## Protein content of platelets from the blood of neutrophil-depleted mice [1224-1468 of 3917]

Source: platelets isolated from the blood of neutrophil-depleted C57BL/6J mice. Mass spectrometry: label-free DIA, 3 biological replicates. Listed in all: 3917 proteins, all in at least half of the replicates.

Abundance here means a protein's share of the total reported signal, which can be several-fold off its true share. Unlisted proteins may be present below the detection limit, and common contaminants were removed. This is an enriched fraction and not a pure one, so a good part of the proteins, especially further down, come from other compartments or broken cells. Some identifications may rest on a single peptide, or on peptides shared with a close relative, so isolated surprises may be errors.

1224. Slc44a1 – Choline transporter-like protein 1 — 72 ppm
1225. Pgm2l1 – Glucose 1,6-bisphosphate synthase — 72 ppm
1226. Oat – Ornithine aminotransferase, mitochondrial — 72 ppm
1227. Vkorc1l1 – Vitamin K epoxide reductase complex subunit 1-like protein 1 — 71 ppm
1228. Tecr – Very-long-chain enoyl-CoA reductase — 71 ppm
1229. Dynlt3 – Dynein light chain Tctex-type 3 — 71 ppm
1230. Smap1 – Stromal membrane-associated protein 1 — 71 ppm
1231. Abi2 – Abl interactor 2 — 71 ppm
1232. Mccc1 – Methylcrotonoyl-CoA carboxylase subunit alpha, mitochondrial — 71 ppm
1233. Ctsz – Cathepsin Z — 71 ppm
1234. Dgkg – Diacylglycerol kinase gamma — 71 ppm
1235. Kpna3 – Importin subunit alpha-4 — 71 ppm
1236. Mapkapk2 – MAP kinase-activated protein kinase 2 — 71 ppm
1237. Irgq – Immunity-related GTPase family Q protein — 71 ppm
1238. Snx2 – Sorting nexin-2 — 71 ppm
1239. Exoc3l4 – Exocyst complex component 3-like protein 4 — 70 ppm
1240. H2-D1 – H-2 class I histocompatibility antigen, D-B alpha chain — 70 ppm
1241. Rin3 – Ras and Rab interactor 3 — 70 ppm
1242. Ech1 – Delta(3,5)-Delta(2,4)-dienoyl-CoA isomerase, mitochondrial — 70 ppm
1243. Fdps – Farnesyl pyrophosphate synthase — 70 ppm
1244. Rcn2 – Reticulocalbin-2 — 70 ppm
1245. Akr1b8 – Aldose reductase-related protein 2 — 70 ppm
1246. Tspo – Translocator protein — 70 ppm
1247. Mfsd2b – Sphingosine-1-phosphate transporter MFSD2B — 70 ppm
1248. Cpox – Oxygen-dependent coproporphyrinogen-III oxidase, mitochondrial — 70 ppm
1249. Lonp1 – Lon protease homolog, mitochondrial — 70 ppm
1250. Ttll12 – Tubulin--tyrosine ligase-like protein 12 — 70 ppm
1251. Flii – Protein flightless-1 homolog — 70 ppm
1252. Pgp – Glycerol-3-phosphate phosphatase — 70 ppm
1253. Pdap1 – 28 kDa heat- and acid-stable phosphoprotein — 70 ppm
1254. Adcy9 – Adenylate cyclase type 9 — 69 ppm
1255. Echdc1 – Ethylmalonyl-CoA decarboxylase — 69 ppm
1256. Cmah – Cytidine monophosphate-N-acetylneuraminic acid hydroxylase — 69 ppm
1257. Enpep – Glutamyl aminopeptidase — 69 ppm
1258. Dok1 – Docking protein 1 — 69 ppm
1259. Pheta2 – Sesquipedalian-2 — 69 ppm
1260. Rab37 – Ras-related protein Rab-37 — 69 ppm
1261. Gas2l1 – GAS2-like protein 1 — 69 ppm
1262. Camk1 – Calcium/calmodulin-dependent protein kinase type 1 — 69 ppm
1263. Ddt – D-dopachrome decarboxylase — 69 ppm
1264. Pcnp – PEST proteolytic signal-containing nuclear protein — 69 ppm
1265. Csde1 – Cold shock domain-containing protein E1 — 68 ppm
1266. Cnpy4 – Protein canopy homolog 4 — 68 ppm
1267. Lnpk – Endoplasmic reticulum junction formation protein lunapark — 68 ppm
1268. Ppme1 – Protein phosphatase methylesterase 1 — 68 ppm
1269. Naca – Nascent polypeptide-associated complex subunit alpha, muscle-specific form — 68 ppm
1270. Ugp2 – UTP--glucose-1-phosphate uridylyltransferase — 68 ppm
1271. Lrrfip1 – Leucine-rich repeat flightless-interacting protein 1 — 68 ppm
1272. Casp3 – Caspase-3 — 68 ppm
1273. Psmd9 – 26S proteasome non-ATPase regulatory subunit 9 — 68 ppm
1274. Atp5f1d – ATP synthase F(1) complex subunit delta, mitochondrial — 67 ppm
1275. Eif3d – Eukaryotic translation initiation factor 3 subunit D — 67 ppm
1276. Rab9a – Ras-related protein Rab-9A — 67 ppm
1277. Mtarc2 – Mitochondrial amidoxime reducing component 2 — 67 ppm
1278. Atp6v1e1 – V-type proton ATPase subunit E 1 — 67 ppm
1279. Pon3 – Serum paraoxonase/lactonase 3 — 67 ppm
1280. Atad3a – ATPase family AAA domain-containing protein 3A — 67 ppm
1281. Uchl3 – Ubiquitin carboxyl-terminal hydrolase isozyme L3 — 67 ppm
1282. Gale – UDP-glucose 4-epimerase — 67 ppm
1283. Arl2 – ADP-ribosylation factor-like protein 2 — 67 ppm
1284. Fnta – Protein farnesyltransferase/geranylgeranyltransferase type-1 subunit alpha — 66 ppm
1285. Samd14 – Sterile alpha motif domain-containing protein 14 — 66 ppm
1286. Sirt2 – NAD-dependent protein deacetylase sirtuin-2 — 66 ppm
1287. Wdr37 – WD repeat-containing protein 37 — 66 ppm
1288. Ssr4 – Translocon-associated protein subunit delta — 66 ppm
1289. Atp5mg – ATP synthase F(0) complex subunit g, mitochondrial — 66 ppm
1290. Itpkc – Inositol-trisphosphate 3-kinase C — 66 ppm
1291. Slc9a1 – Sodium/hydrogen exchanger 1 — 66 ppm
1292. Rps28 – Small ribosomal subunit protein eS28 — 66 ppm
1293. Fyn – Tyrosine-protein kinase Fyn — 66 ppm
1294. Serpinb2 – Plasminogen activator inhibitor 2, macrophage — 66 ppm
1295. Ehbp1l1 – EH domain-binding protein 1-like protein 1 — 65 ppm
1296. Specc1 – Cytospin-B — 65 ppm
1297. Exoc8 – Exocyst complex component 8 — 65 ppm
1298. Ankrd13a – Ankyrin repeat domain-containing protein 13A — 65 ppm
1299. Hps4 – BLOC-3 complex member HPS4 — 65 ppm
1300. Frmd8 – FERM domain-containing protein 8 — 65 ppm
1301. Copz1 – Coatomer subunit zeta-1 — 65 ppm
1302. Jak2 – Tyrosine-protein kinase JAK2 — 65 ppm
1303. Bag6 – Large proline-rich protein BAG6 — 65 ppm
1304. Edem3 – ER degradation-enhancing alpha-mannosidase-like protein 3 — 65 ppm
1305. Mtmr14 – Phosphatidylinositol-3,5-bisphosphate 3-phosphatase MTMR14 — 65 ppm
1306. Atl2 – Atlastin-2 — 65 ppm
1307. Psat1 – Phosphoserine aminotransferase — 65 ppm
1308. Arl1 – ADP-ribosylation factor-like protein 1 — 65 ppm
1309. Hmox2 – Heme oxygenase 2 — 65 ppm
1310. Cfi – Complement factor I — 65 ppm
1311. Prkcq – Protein kinase C theta type — 65 ppm
1312. Ppp3r1 – Calcineurin subunit B type 1 — 65 ppm
1313. Sec23ip – SEC23-interacting protein — 65 ppm
1314. Ppp2r5a – Serine/threonine-protein phosphatase 2A 56 kDa regulatory subunit alpha isoform — 65 ppm
1315. Mpdu1 – Mannose-P-dolichol utilization defect 1 protein — 65 ppm
1316. Ndrg1 – Protein NDRG1 — 65 ppm
1317. Lamtor1 – Ragulator complex protein LAMTOR1 — 65 ppm
1318. Celf1 – CUGBP Elav-like family member 1 — 65 ppm
1319. Rpl28 – Large ribosomal subunit protein eL28 — 65 ppm
1320. Mindy1 – Ubiquitin carboxyl-terminal hydrolase MINDY-1 — 65 ppm
1321. Dctn5 – Dynactin subunit 5 — 64 ppm
1322. Pign – GPI ethanolamine phosphate transferase 1 — 64 ppm
1323. Tars1 – Threonine--tRNA ligase 1, cytoplasmic — 64 ppm
1324. Atp5mk – ATP synthase F(0) complex subunit k, mitochondrial — 64 ppm
1325. Psmb5 – Proteasome subunit beta type-5 — 64 ppm
1326. Trpc6 – Short transient receptor potential channel 6 — 64 ppm
1327. Amdhd2 – N-acetylglucosamine-6-phosphate deacetylase — 64 ppm
1328. Ctps2 – CTP synthase 2 — 64 ppm
1329. Trappc10 – Trafficking protein particle complex subunit 10 — 64 ppm
1330. Ndufs5 – NADH dehydrogenase [ubiquinone] iron-sulfur protein 5 — 64 ppm
1331. C1qbp – Complement component 1 Q subcomponent-binding protein, mitochondrial — 64 ppm
1332. Chmp3 – Charged multivesicular body protein 3 — 64 ppm
1333. Nt5c2 – Cytosolic purine 5'-nucleotidase — 64 ppm
1334. Gphn – Gephyrin — 63 ppm
1335. Rpl27 – Large ribosomal subunit protein eL27 — 63 ppm
1336. Itpr1 – Inositol 1,4,5-trisphosphate-gated calcium channel ITPR1 — 63 ppm
1337. Cdc37 – Hsp90 co-chaperone Cdc37 — 63 ppm
1338. Necap2 – Adaptin ear-binding coat-associated protein 2 — 63 ppm
1339. Larp1 – La-related protein 1 — 63 ppm
1340. Bphl – Serine hydrolase BPHL — 63 ppm
1341. Grn – Progranulin — 63 ppm
1342. Fth1 – Ferritin heavy chain — 63 ppm
1343. Iars2 – Isoleucine--tRNA ligase, mitochondrial — 63 ppm
1344. B4galt1 – Beta-1,4-galactosyltransferase 1 — 63 ppm
1345. Mycbp – c-Myc-binding protein — 63 ppm
1346. Rps8 – Small ribosomal subunit protein eS8 — 63 ppm
1347. Ralgapa2 – Ral GTPase-activating protein subunit alpha-2 — 63 ppm
1348. Vav3 – Guanine nucleotide exchange factor VAV3 — 63 ppm
1349. Sar1b – Small COPII coat GTPase SAR1B — 63 ppm
1350. Psmc6 – 26S proteasome regulatory subunit 10B — 62 ppm
1351. Rnf114 – E3 ubiquitin-protein ligase RNF114 — 62 ppm
1352. Rab3d – Ras-related protein Rab-3D — 62 ppm
1353. Gba2 – Non-lysosomal glucosylceramidase — 62 ppm
1354. Pear1 – Platelet endothelial aggregation receptor 1 — 62 ppm
1355. Pon2 – Serum paraoxonase/arylesterase 2 — 62 ppm
1356. Slk – STE20-like serine/threonine-protein kinase — 62 ppm
1357. Man2c1 – Alpha-mannosidase 2C1 — 62 ppm
1358. Fbxo15 – F-box only protein 15 — 62 ppm
1359. Acot2 – Acyl-coenzyme A thioesterase 2, mitochondrial — 62 ppm
1360. Suclg2 – Succinate--CoA ligase [GDP-forming] subunit beta, mitochondrial — 61 ppm
1361. Ass1 – Argininosuccinate synthase — 61 ppm
1362. Ophn1 – Oligophrenin-1 — 61 ppm
1363. Ndufb7 – NADH dehydrogenase [ubiquinone] 1 beta subcomplex subunit 7 — 61 ppm
1364. Naa15 – N-alpha-acetyltransferase 15, NatA auxiliary subunit — 61 ppm
1365. Ngly1 – Peptide-N(4)-(N-acetyl-beta-glucosaminyl)asparagine amidase — 61 ppm
1366. Stk38 – Serine/threonine-protein kinase 38 — 61 ppm
1367. Acad9 – Complex I assembly factor ACAD9, mitochondrial — 61 ppm
1368. Pdk3 – [Pyruvate dehydrogenase (acetyl-transferring)] kinase isozyme 3, mitochondrial — 61 ppm
1369. Pfkp – ATP-dependent 6-phosphofructokinase, platelet type — 61 ppm
1370. Nit1 – Deaminated glutathione amidase — 61 ppm
1371. Prdx4 – Peroxiredoxin-4 — 61 ppm
1372. Emc1 – ER membrane protein complex subunit 1 — 61 ppm
1373. Gsk3b – Glycogen synthase kinase-3 beta — 61 ppm
1374. Dynlrb1 – Dynein light chain roadblock-type 1 — 61 ppm
1375. Pip5k1a – Phosphatidylinositol 4-phosphate 5-kinase type-1 alpha — 60 ppm
1376. Map2k2 – Dual specificity mitogen-activated protein kinase kinase 2 — 60 ppm
1377. Ubr4 – E3 ubiquitin-protein ligase UBR4 — 60 ppm
1378. Tmem30a – Cell cycle control protein 50A — 60 ppm
1379. Snx17 – Sorting nexin-17 — 60 ppm
1380. Zmpste24 – CAAX prenyl protease 1 homolog — 60 ppm
1381. Hps1 – BLOC-3 complex member HPS1 — 60 ppm
1382. Grap2 – GRB2-related adaptor protein 2 — 60 ppm
1383. Srxn1 – Sulfiredoxin-1 — 60 ppm
1384. Stxbp5 – Syntaxin-binding protein 5 — 60 ppm
1385. Otud7b – OTU domain-containing protein 7B — 60 ppm
1386. Memo1 – Protein MEMO1 — 60 ppm
1387. Eif5b – Eukaryotic translation initiation factor 5B — 60 ppm
1388. Dnajb1 – DnaJ homolog subfamily B member 1 — 60 ppm
1389. Nrdc – Nardilysin — 60 ppm
1390. Serpina3b – Serine protease inhibitor A3B — 60 ppm
1391. Eif4g1 – Eukaryotic translation initiation factor 4 gamma 1 — 60 ppm
1392. Ndufs6 – NADH dehydrogenase [ubiquinone] iron-sulfur protein 6, mitochondrial — 60 ppm
1393. Sin3a – Paired amphipathic helix protein Sin3a — 60 ppm
1394. Dbnl – Drebrin-like protein — 59 ppm
1395. Fgd3 – FYVE, RhoGEF and PH domain-containing protein 3 — 59 ppm
1396. Lamp1 – Lysosome-associated membrane glycoprotein 1 — 59 ppm
1397. C4bpa – C4b-binding protein — 59 ppm
1398. Csnk2a1 – Casein kinase II subunit alpha — 59 ppm
1399. Cd1d1 – Antigen-presenting glycoprotein CD1d1 — 59 ppm
1400. Rfk – Riboflavin kinase — 59 ppm
1401. Rps9 – Small ribosomal subunit protein uS4 — 59 ppm
1402. Arap1 – Arf-GAP with Rho-GAP domain, ANK repeat and PH domain-containing protein 1 — 59 ppm
1403. Htatip2 – Protein HTATIP2 — 59 ppm
1404. Btk – Tyrosine-protein kinase BTK — 59 ppm
1405. Ank1 – Ankyrin-1 — 59 ppm
1406. Dock1 – Dedicator of cytokinesis protein 1 — 59 ppm
1407. Cdv3 – Protein CDV3 — 59 ppm
1408. Abce1 – ATP-binding cassette sub-family E member 1 — 58 ppm
1409. Cass4 – Cas scaffolding protein family member 4 — 58 ppm
1410. RTRAF – RNA transcription, translation and transport factor protein — 58 ppm
1411. Naxe – NAD(P)H-hydrate epimerase — 58 ppm
1412. Ppm1a – Protein phosphatase 1A — 58 ppm
1413. Naa38 – N-alpha-acetyltransferase 38, NatC auxiliary subunit — 58 ppm
1414. Kras – GTPase KRas — 58 ppm
1415. Atp6v0a2 – V-type proton ATPase 116 kDa subunit a 2 — 58 ppm
1416. Tia1 – Cytotoxic granule associated RNA binding protein TIA1 — 58 ppm
1417. Trim25 – E3 ubiquitin/ISG15 ligase TRIM25 — 58 ppm
1418. Ighg2b – Immunoglobulin heavy constant gamma 2B — 58 ppm
1419. Alg5 – Dolichyl-phosphate beta-glucosyltransferase — 58 ppm
1420. Stx12 – Syntaxin-12 — 58 ppm
1421. Tom1l1 – TOM1-like protein 1 — 57 ppm
1422. Ndrg3 – Protein NDRG3 — 57 ppm
1423. Plpbp – Pyridoxal phosphate homeostasis protein — 57 ppm
1424. Psmd3 – 26S proteasome non-ATPase regulatory subunit 3 — 57 ppm
1425. Sec11a – Signal peptidase complex catalytic subunit SEC11A — 57 ppm
1426. Tbcb – Tubulin-folding cofactor B — 57 ppm
1427. Dusp23 – Dual specificity protein phosphatase 23 — 57 ppm
1428. Hexb – Beta-hexosaminidase subunit beta — 57 ppm
1429. Ppp6r3 – Serine/threonine-protein phosphatase 6 regulatory subunit 3 — 57 ppm
1430. Sec63 – Translocation protein SEC63 homolog — 57 ppm
1431. Copb1 – Coatomer subunit beta — 57 ppm
1432. Dync1li2 – Cytoplasmic dynein 1 light intermediate chain 2 — 57 ppm
1433. Rab29 – Ras-related protein Rab-7L1 — 57 ppm
1434. Dnajb11 – DnaJ homolog subfamily B member 11 — 57 ppm
1435. Mapk3 – Mitogen-activated protein kinase 3 — 57 ppm
1436. Pdcl3 – Phosducin-like protein 3 — 57 ppm
1437. Stmn1 – Stathmin — 57 ppm
1438. Snx27 – Sorting nexin-27 — 57 ppm
1439. Strip1 – Striatin-interacting protein 1 — 56 ppm
1440. Psmb10 – Proteasome subunit beta type-10 — 56 ppm
1441. Pitpnm1 – Membrane-associated phosphatidylinositol transfer protein 1 — 56 ppm
1442. P01723 – Ig lambda-1 chain V region — 56 ppm
1443. Cd226 – CD226 antigen — 56 ppm
1444. Otud6b – Deubiquitinase OTUD6B — 56 ppm
1445. Yars1 – Tyrosine--tRNA ligase, cytoplasmic — 56 ppm
1446. Ube2g2 – Ubiquitin-conjugating enzyme E2 G2 — 56 ppm
1447. Usp9x – Ubiquitin carboxyl-terminal hydrolase 9X — 56 ppm
1448. Golga5 – Golgin subfamily A member 5 — 56 ppm
1449. Gpd1l – Glycerol-3-phosphate dehydrogenase 1-like protein — 56 ppm
1450. Eif1ax – Eukaryotic translation initiation factor 1A, X-chromosomal — 56 ppm
1451. Eif4g2 – Eukaryotic translation initiation factor 4 gamma 2 — 56 ppm
1452. Ttc1 – Tetratricopeptide repeat protein 1 — 56 ppm
1453. Rigi – Antiviral innate immune response receptor RIG-I — 56 ppm
1454. Syap1 – Synapse-associated protein 1 — 56 ppm
1455. Igkv7-33 – Ig kappa chain V-I region S107A — 56 ppm
1456. Map3k7 – Mitogen-activated protein kinase kinase kinase 7 — 55 ppm
1457. Ripor3 – RIPOR family member 3 — 55 ppm
1458. Yipf4 – Protein YIPF4 — 55 ppm
1459. Slfn14 – Protein SLFN14 — 55 ppm
1460. Osbp – Oxysterol-binding protein 1 — 55 ppm
1461. Ubash3a – Ubiquitin-associated and SH3 domain-containing protein A — 55 ppm
1462. Nherf1 – Na(+)/H(+) exchange regulatory cofactor NHE-RF1 — 55 ppm
1463. Arfgap2 – ADP-ribosylation factor GTPase-activating protein 2 — 55 ppm
1464. Myd88 – Myeloid differentiation primary response protein MyD88 — 55 ppm
1465. Ppic – Peptidyl-prolyl cis-trans isomerase C — 55 ppm
1466. Rpl4 – Large ribosomal subunit protein uL4 — 55 ppm
1467. Ankfy1 – Rabankyrin-5 — 55 ppm
1468. Rab38 – Ras-related protein Rab-38 — 55 ppm